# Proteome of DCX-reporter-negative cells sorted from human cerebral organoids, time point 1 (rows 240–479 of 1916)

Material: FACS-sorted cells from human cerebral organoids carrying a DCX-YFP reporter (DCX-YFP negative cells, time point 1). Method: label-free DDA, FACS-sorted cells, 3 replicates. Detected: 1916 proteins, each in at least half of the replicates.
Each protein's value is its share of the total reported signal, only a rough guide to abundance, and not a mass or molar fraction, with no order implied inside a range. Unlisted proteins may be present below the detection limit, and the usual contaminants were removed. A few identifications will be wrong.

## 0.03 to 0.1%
{"Symbol": "ACP1", "Protein id": "P24666"}
{"Symbol": "ADH5", "Protein id": "P11766"}
{"Symbol": "AHCY", "Protein id": "P23526"}
{"Symbol": "ALDH7A1", "Protein id": "P49419"}
{"Symbol": "ALDOC", "Protein id": "P09972"}
{"Symbol": "ANP32B", "Protein id": "Q92688"}
{"Symbol": "ARHGDIA", "Protein id": "P52565"}
{"Symbol": "ATIC", "Protein id": "P31939"}
{"Symbol": "BCLAF1", "Protein id": "Q9NYF8"}
{"Symbol": "CALU", "Protein id": "O43852"}
{"Symbol": "CANX", "Protein id": "P27824"}
{"Symbol": "CAPZA1", "Protein id": "P52907"}
{"Symbol": "CBX1", "Protein id": "P83916"}
{"Symbol": "CBX3", "Protein id": "Q13185"}
{"Symbol": "CBX5", "Protein id": "P45973"}
{"Symbol": "CCAR2", "Protein id": "Q8N163"}
{"Symbol": "CCT7", "Protein id": "Q99832"}
{"Symbol": "CENPV", "Protein id": "Q7Z7K6"}
{"Symbol": "CHD4", "Protein id": "Q14839"}
{"Symbol": "CIRBP", "Protein id": "Q14011"}
{"Symbol": "COTL1", "Protein id": "Q14019"}
{"Symbol": "CRMP1", "Protein id": "Q14194"}
{"Symbol": "CSTB", "Protein id": "P04080"}
{"Symbol": "CYB5B", "Protein id": "O43169"}
{"Symbol": "DARS1", "Protein id": "P14868"}
{"Symbol": "DDOST", "Protein id": "P39656"}
{"Symbol": "DDX1", "Protein id": "Q92499"}
{"Symbol": "DDX3X", "Protein id": "O00571"}
{"Symbol": "DDX6", "Protein id": "P26196"}
{"Symbol": "DEK", "Protein id": "P35659"}
{"Symbol": "DNHD1", "Protein id": "Q96M86"}
{"Symbol": "DPYSL3", "Protein id": "Q14195"}
{"Symbol": "DSP", "Protein id": "P15924"}
{"Symbol": "DYNLL1", "Protein id": "P63167"}
{"Symbol": "EEF1D", "Protein id": "P29692"}
{"Symbol": "EFTUD2", "Protein id": "Q15029"}
{"Symbol": "EIF4A3", "Protein id": "P38919"}
{"Symbol": "EIF5A/EIF5AL1/EIF5A2", "Protein id": "P63241"}
{"Symbol": "ERH", "Protein id": "P84090"}
{"Symbol": "EZR", "Protein id": "P15311"}
{"Symbol": "FABP5", "Protein id": "Q01469"}
{"Symbol": "FDPS", "Protein id": "P14324"}
{"Symbol": "FKBP3", "Protein id": "Q00688"}
{"Symbol": "FKBP4", "Protein id": "Q02790"}
{"Symbol": "FLNB", "Protein id": "O75369"}
{"Symbol": "FLNC", "Protein id": "Q14315"}
{"Symbol": "FUS", "Protein id": "P35637"}
{"Symbol": "G3BP1", "Protein id": "Q13283"}
{"Symbol": "GLO1", "Protein id": "Q04760"}
{"Symbol": "GMPS", "Protein id": "P49915"}
{"Symbol": "GNAI2", "Protein id": "P04899"}
{"Symbol": "GNB1", "Protein id": "P62873"}
{"Symbol": "GOT2", "Protein id": "P00505"}
{"Symbol": "GTF2I", "Protein id": "P78347"}
{"Symbol": "H1-4", "Protein id": "P10412"}
{"Symbol": "H2AC21", "Protein id": "Q8IUE6"}
{"Symbol": "H2AC6/H2AC25/H2AC4", "Protein id": "Q93077"}
{"Symbol": "HDGF", "Protein id": "P51858"}
{"Symbol": "HMGCS1", "Protein id": "Q01581"}
{"Symbol": "HNRNPDL", "Protein id": "O14979"}
{"Symbol": "HNRNPUL2", "Protein id": "Q1KMD3"}
{"Symbol": "HSD17B4", "Protein id": "P51659"}
{"Symbol": "HSP90AB2P", "Protein id": "Q58FF8"}
{"Symbol": "HSPA6/HSPA7", "Protein id": "P17066"}
{"Symbol": "HSPB1", "Protein id": "P04792"}
{"Symbol": "HSPH1", "Protein id": "Q92598"}
{"Symbol": "HYOU1", "Protein id": "Q9Y4L1"}
{"Symbol": "IDI1", "Protein id": "Q13907"}
{"Symbol": "IGF2BP2", "Protein id": "Q9Y6M1"}
{"Symbol": "IGF2BP3", "Protein id": "O00425"}
{"Symbol": "IMPDH2", "Protein id": "P12268"}
{"Symbol": "IPO5", "Protein id": "O00410"}
{"Symbol": "ISYNA1", "Protein id": "Q9NPH2"}
{"Symbol": "KHDRBS1", "Protein id": "Q07666"}
{"Symbol": "KIF5B", "Protein id": "P33176"}
{"Symbol": "KRT8", "Protein id": "P05787"}
{"Symbol": "LGALS1", "Protein id": "P09382"}
{"Symbol": "MACROH2A2", "Protein id": "Q9P0M6"}
{"Symbol": "MAGOHB", "Protein id": "Q96A72"}
{"Symbol": "MAPRE1", "Protein id": "Q15691"}
{"Symbol": "MAT2A", "Protein id": "P31153"}
{"Symbol": "MCM4", "Protein id": "P33991"}
{"Symbol": "MDH1", "Protein id": "P40925"}
{"Symbol": "MSH2", "Protein id": "P43246"}
{"Symbol": "MSH6", "Protein id": "P52701"}
{"Symbol": "MSI1", "Protein id": "O43347"}
{"Symbol": "MTHFD1", "Protein id": "P11586"}
{"Symbol": "MYH9", "Protein id": "P35579"}
{"Symbol": "MYL6", "Protein id": "P60660"}
{"Symbol": "NACA", "Protein id": "Q13765"}
{"Symbol": "NPEPPS", "Protein id": "P55786"}
{"Symbol": "NUDT21", "Protein id": "O43809"}
{"Symbol": "OTUB1", "Protein id": "Q96FW1"}
{"Symbol": "P4HA1", "Protein id": "P13674"}
{"Symbol": "PA2G4", "Protein id": "Q9UQ80"}
{"Symbol": "PABPN1", "Protein id": "Q86U42"}
{"Symbol": "PAFAH1B3", "Protein id": "Q15102"}
{"Symbol": "PCNA", "Protein id": "P12004"}
{"Symbol": "PEA15", "Protein id": "Q15121"}
{"Symbol": "PPP2R1A", "Protein id": "P30153"}
{"Symbol": "PRDX3", "Protein id": "P30048"}
{"Symbol": "PRDX4", "Protein id": "Q13162"}
{"Symbol": "PRDX5", "Protein id": "P30044"}
{"Symbol": "PRPF8", "Protein id": "Q6P2Q9"}
{"Symbol": "PSAT1", "Protein id": "Q9Y617"}
{"Symbol": "PSIP1", "Protein id": "O75475"}
{"Symbol": "PSMA1", "Protein id": "P25786"}
{"Symbol": "PSMA3", "Protein id": "P25788"}
{"Symbol": "PSMA4", "Protein id": "P25789"}
{"Symbol": "PSMA5", "Protein id": "P28066"}
{"Symbol": "PSMA6", "Protein id": "P60900"}
{"Symbol": "PSMA7", "Protein id": "O14818"}
{"Symbol": "PSMC4", "Protein id": "P43686"}
{"Symbol": "PSMD11", "Protein id": "O00231"}
{"Symbol": "PSPC1", "Protein id": "Q8WXF1"}
{"Symbol": "PTBP2", "Protein id": "Q9UKA9"}
{"Symbol": "PTMS", "Protein id": "P20962"}
{"Symbol": "PUF60", "Protein id": "Q9UHX1"}
{"Symbol": "Q6ZTK2", "Protein id": "Q6ZTK2"}
{"Symbol": "RAB11B/RAB11A", "Protein id": "Q15907"}
{"Symbol": "RAB1A", "Protein id": "P62820"}
{"Symbol": "RAB2A", "Protein id": "P61019"}
{"Symbol": "RAB7A", "Protein id": "P51149"}
{"Symbol": "RALY", "Protein id": "Q9UKM9"}
{"Symbol": "RANBP1", "Protein id": "P43487"}
{"Symbol": "RBM14", "Protein id": "Q96PK6"}
{"Symbol": "RBM39", "Protein id": "Q14498"}
{"Symbol": "RBM4", "Protein id": "Q9BWF3"}
{"Symbol": "RPA1", "Protein id": "P27694"}
{"Symbol": "RPL11", "Protein id": "P62913"}
{"Symbol": "RPL12", "Protein id": "P30050"}
{"Symbol": "RPL13", "Protein id": "P26373"}
{"Symbol": "RPL17", "Protein id": "P18621"}
{"Symbol": "RPL22", "Protein id": "P35268"}
{"Symbol": "RPL27", "Protein id": "P61353"}
{"Symbol": "RPL3", "Protein id": "P39023"}
{"Symbol": "RPL30", "Protein id": "P62888"}
{"Symbol": "RPL31", "Protein id": "P62899"}
{"Symbol": "RPL5", "Protein id": "P46777"}
{"Symbol": "RPL6", "Protein id": "Q02878"}
{"Symbol": "RPL7A", "Protein id": "P62424"}
{"Symbol": "RPL9", "Protein id": "P32969"}
{"Symbol": "RPN2", "Protein id": "P04844"}
{"Symbol": "RPRD1B", "Protein id": "Q9NQG5"}
{"Symbol": "RPS10", "Protein id": "P46783"}
{"Symbol": "RPS11", "Protein id": "P62280"}
{"Symbol": "RPS15A", "Protein id": "P62244"}
{"Symbol": "RPS16", "Protein id": "P62249"}
{"Symbol": "RPS17", "Protein id": "P08708"}
{"Symbol": "RPS19", "Protein id": "P39019"}
{"Symbol": "RPS2", "Protein id": "P15880"}
{"Symbol": "RPS20", "Protein id": "P60866"}
{"Symbol": "RPS21", "Protein id": "P63220"}
{"Symbol": "RPS24", "Protein id": "P62847"}
{"Symbol": "RPS25", "Protein id": "P62851"}
{"Symbol": "RPS28", "Protein id": "P62857"}
{"Symbol": "RPS4X", "Protein id": "P62701"}
{"Symbol": "RPS5", "Protein id": "P46782"}
{"Symbol": "RTCB", "Protein id": "Q9Y3I0"}
{"Symbol": "RTRAF", "Protein id": "Q9Y224"}
{"Symbol": "RUVBL1", "Protein id": "Q9Y265"}
{"Symbol": "RUVBL2", "Protein id": "Q9Y230"}
{"Symbol": "SAFB", "Protein id": "Q15424"}
{"Symbol": "SARNP", "Protein id": "P82979"}
{"Symbol": "SEPTIN11", "Protein id": "Q9NVA2"}
{"Symbol": "SEPTIN7", "Protein id": "Q16181"}
{"Symbol": "SF3A1", "Protein id": "Q15459"}
{"Symbol": "SF3A3", "Protein id": "Q12874"}
{"Symbol": "SF3B2", "Protein id": "Q13435"}
{"Symbol": "SHMT2", "Protein id": "P34897"}
{"Symbol": "SLC25A6", "Protein id": "P12236"}
{"Symbol": "SMARCA5", "Protein id": "O60264"}
{"Symbol": "SND1", "Protein id": "Q7KZF4"}
{"Symbol": "SNRPA1", "Protein id": "P09661"}
{"Symbol": "SNRPD2", "Protein id": "P62316"}
{"Symbol": "SNRPN/SNRPB", "Protein id": "P63162"}
{"Symbol": "SPTBN1", "Protein id": "Q01082"}
{"Symbol": "SRP9", "Protein id": "P49458"}
{"Symbol": "SRSF10", "Protein id": "O75494"}
{"Symbol": "SRSF2", "Protein id": "Q01130"}
{"Symbol": "SRSF9", "Protein id": "Q13242"}
{"Symbol": "ST13/ST13P5/ST13P4", "Protein id": "P50502"}
{"Symbol": "SUMO2/SUMO4/SUMO3", "Protein id": "P61956"}
{"Symbol": "TALDO1", "Protein id": "P37837"}
{"Symbol": "TARDBP", "Protein id": "Q13148"}
{"Symbol": "TBCA", "Protein id": "O75347"}
{"Symbol": "TMSB15B/TMSB15A", "Protein id": "P0CG35"}
{"Symbol": "TOP2B", "Protein id": "Q02880"}
{"Symbol": "TPR", "Protein id": "P12270"}
{"Symbol": "TPT1", "Protein id": "P13693"}
{"Symbol": "TUBB8", "Protein id": "Q3ZCM7"}
{"Symbol": "TUFM", "Protein id": "P49411"}
{"Symbol": "TXN", "Protein id": "P10599"}
{"Symbol": "UBA2", "Protein id": "Q9UBT2"}
{"Symbol": "UBE2N", "Protein id": "P61088"}
{"Symbol": "UGDH", "Protein id": "O60701"}
{"Symbol": "UGGT1", "Protein id": "Q9NYU2"}
{"Symbol": "USP5", "Protein id": "P45974"}
{"Symbol": "VAT1", "Protein id": "Q99536"}
{"Symbol": "XPO1", "Protein id": "O14980"}
{"Symbol": "YWHAH", "Protein id": "Q04917"}

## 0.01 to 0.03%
{"Gene": "ACTR1A", "Accession": "P61163"}
{"Gene": "ARL3", "Accession": "P36405"}
{"Gene": "ATP5PO", "Accession": "P48047"}
{"Gene": "CACYBP", "Accession": "Q9HB71"}
{"Gene": "CORO1C", "Accession": "Q9ULV4"}
{"Gene": "DBI", "Accession": "P07108"}
{"Gene": "DPYSL4", "Accession": "O14531"}
{"Gene": "EDF1", "Accession": "O60869"}
{"Gene": "EEF1B2", "Accession": "P24534"}
{"Gene": "EIF3A", "Accession": "Q14152"}
{"Gene": "EIF4G1", "Accession": "Q04637"}
{"Gene": "ERP29", "Accession": "P30040"}
{"Gene": "ESD", "Accession": "P10768"}
{"Gene": "FDFT1", "Accession": "P37268"}
{"Gene": "HSD17B10", "Accession": "Q99714"}
{"Gene": "JPT1", "Accession": "Q9UK76"}
{"Gene": "LMNA", "Accession": "P02545"}
{"Gene": "LSM2", "Accession": "Q9Y333"}
{"Gene": "MTPN", "Accession": "P58546"}
{"Gene": "NARS1", "Accession": "O43776"}
{"Gene": "OLA1", "Accession": "Q9NTK5"}
{"Gene": "PHPT1", "Accession": "Q9NRX4"}
{"Gene": "PSMA2", "Accession": "P25787"}
{"Gene": "PSMC3", "Accession": "P17980"}
{"Gene": "PSMD1", "Accession": "Q99460"}
{"Gene": "PSMD3", "Accession": "O43242"}
{"Gene": "RAD23B", "Accession": "P54727"}
{"Gene": "RBP1", "Accession": "P09455"}
{"Gene": "RPL15", "Accession": "P61313"}
{"Gene": "RPL23A", "Accession": "P62750"}
{"Gene": "RPL27A", "Accession": "P46776"}
{"Gene": "RPL38", "Accession": "P63173"}
{"Gene": "RPL8", "Accession": "P62917"}
{"Gene": "RPS14", "Accession": "P62263"}
{"Gene": "SEPTIN9", "Accession": "Q9UHD8"}
{"Gene": "SH3BGRL", "Accession": "O75368"}
{"Gene": "SNRPG/SNRPGP15", "Accession": "P62308"}
{"Gene": "STRAP", "Accession": "Q9Y3F4"}
{"Gene": "TXNDC17", "Accession": "Q9BRA2"}